**Small molecules identified in human PLC hepatocellular carcinoma cells**

PLC cells, a human hepatocellular carcinoma line, were grown in culture, washed and extracted with cold methanol and acetonitrile, and the polar extract was analysed by hydrophilic-interaction liquid chromatography with tandem mass spectrometry. Wild-type cells and cells lacking circLARP2 are pooled here. CircLARP2 is a circular RNA proposed to bind the RNA-binding protein AUF1, lowering LKB1 levels and so reducing AMPK-driven inhibition of fatty acid synthesis.

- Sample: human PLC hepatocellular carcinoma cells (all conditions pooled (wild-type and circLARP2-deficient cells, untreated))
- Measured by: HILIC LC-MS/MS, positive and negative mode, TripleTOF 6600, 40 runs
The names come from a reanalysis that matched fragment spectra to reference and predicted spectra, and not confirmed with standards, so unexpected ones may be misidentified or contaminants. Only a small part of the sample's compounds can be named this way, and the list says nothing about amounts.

| metabolite | runs identified in |
| --- | --- |
| Glycerophosphocholine | 30/40 |
| Glutamic acid | 20/40 |
| Histidine | 20/40 |
| N-Acetyltryptophan | 20/40 |
| UDP | 20/40 |
| 5'-Methylthioadenosine | 19/40 |
| CAR 2:0 | 19/40 |
| N-Acetylglutamic acid | 19/40 |
| Carnosine | 17/40 |
| Adenine | 16/40 |
| N-Lactoyl-phenylalanine | 16/40 |
| Tryptophan | 16/40 |
| N-Acetylmethionine | 14/40 |
| N-Acetylphenylalanine | 14/40 |
| Pterin | 13/40 |
| ADP-ribose | 10/40 |
| Arginine | 10/40 |
| Choline | 10/40 |
| Citric acid | 10/40 |
| Deoxycarnitine | 10/40 |
| gamma-Glutamylalanine | 10/40 |
| Malic acid | 10/40 |
| Methionine | 10/40 |
| Nicotinamide | 10/40 |
| Phenylalanine | 10/40 |
| S-Adenosylhomocysteine | 10/40 |
| S-Adenosylmethionine | 10/40 |
| 4-Guanidinobutanoic acid | 9/40 |
| CDP-choline | 9/40 |
| Hydroxyphenyllactic acid | 9/40 |
| Phosphocholine | 9/40 |
| Phosphocreatine | 9/40 |
| Tyrosine | 9/40 |
| 5-Aminovaleric acid betaine | 8/40 |
| Cystathionine | 8/40 |
| Glu-Gly | 8/40 |
| N-Lactoyl-tyrosine | 8/40 |
| Adenosine | 7/40 |
| ADP | 5/40 |
| Glu-Tyr | 5/40 |
| Uracil | 5/40 |
| Aspartic acid | 4/40 |
| Indolelactic acid | 4/40 |
| Threonine | 4/40 |
| Citrulline | 3/40 |
| Pseudouridine | 3/40 |
| Tyr-Tyr | 3/40 |
| 2-Hydroxyglutaric acid | 2/40 |
| Argininosuccinic acid | 2/40 |
| Orotic acid | 2/40 |

Several steps of phosphatidylcholine synthesis and turnover appear together: choline, phosphocholine, CDP-choline and glycerophosphocholine. The methionine cycle and transsulfuration pathway are also represented by S-adenosylmethionine, S-adenosylhomocysteine, 5'-methylthioadenosine and cystathionine, and the urea-cycle intermediates citrulline and argininosuccinic acid fit a liver-derived line. Some vitamins and amino acids are also supplied by the culture medium, so not all of these molecules were necessarily made by the cells.